**Metallothionein-3 (MT3), Homo sapiens**

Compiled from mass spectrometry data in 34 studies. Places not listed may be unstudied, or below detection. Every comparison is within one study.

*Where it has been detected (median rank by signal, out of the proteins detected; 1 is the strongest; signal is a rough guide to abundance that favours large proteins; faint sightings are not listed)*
• dorsolateral prefrontal cortex — rank 310 of 2800 (1 study)
• motor cortex — rank 380 of 3000 (1 study)
• frontal cortex — rank 580 of 5300 (2 studies, 460 to 690)
• cerebellum — rank 500 of 3800 (2 studies)
• hippocampus — rank 520 of 4100 (2 studies, 380 to 660)
• medulla oblongata — rank 570 of 2900 (1 study)
• cerebrospinal fluid — rank 350 of 1100 (11 studies, middle half 320 to 500)
• high-grade glioma — rank 680 of 3500 (2 studies, 190 to 1200)
• temporal lobe — rank 750 of 3800 (1 study)
• hippocampal graft (Homo sapiens with Mus musculus) — rank 1300 of 7600 (1 study)
• occipital cortex — rank 930 of 3800 (1 study)
• cerebral cortex — rank 1300 of 5500 (4 studies, 390 to 1600)
• parietal cortex — rank 1100 of 3700 (1 study)
• Purkinje cells — rank 1200 of 3400 (1 study)
• white matter — rank 1800 of 5200 (2 studies, 1000 to 2600)
• premotor cortex — rank 2400 of 3700 (1 study)
• cerebral organoids — rank 4800 of 7800 (1 study)

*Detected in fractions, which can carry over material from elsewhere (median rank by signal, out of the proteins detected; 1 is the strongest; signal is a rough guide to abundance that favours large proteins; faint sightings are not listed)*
• hippocampus, lysis buffer extract — rank 19 of 4300 (1 study)
• hippocampus, RIPA buffer extract — rank 33 of 4200 (1 study)
• white matter, extracellular vesicles — rank 790 of 3500 (1 study)

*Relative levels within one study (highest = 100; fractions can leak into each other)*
• Kasumi-2 cells 100, PF-382 cells 90, A3 cells 88, CCRF-CEM cells 50, down to MN-60 cells 5

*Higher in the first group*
• adrenocortical tumour vs normal adrenal tissue [adrenal gland tissue from children]: 3.3× (n=32)

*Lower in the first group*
• Alzheimer's disease (Braak 4-6) vs non-demented controls (Braak 0-3) [frontal cortex tissue homogenates from human donors]: 4.3× (n=30)
• SW620 vs SW480 cells [human SW620 colorectal adenocarcinoma cells vs human SW480 colorectal adenocarcinoma cells]: 1.5× (n=3)

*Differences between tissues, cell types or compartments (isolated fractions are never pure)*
• density fraction 4 (endo-lysosomal-enriched EVs) vs fraction 1 (plasma membrane-enriched EVs) [extracellular vesicles isolated by density gradient from postmortem brain tissue of individuals with Alzheimer's disease]: 1.8× lower (n=8)
• density fraction 7 (mitochondria-enriched EVs) vs fraction 4 (endo-lysosomal-enriched EVs) [extracellular vesicles isolated by density gradient from postmortem brain tissue of individuals with Alzheimer's disease]: 2.6× lower (n=8)
• density fraction 8 vs fraction 1 [extracellular vesicles isolated by density gradient from postmortem brain tissue of individuals with Alzheimer's disease]: 6.4× lower (n=5)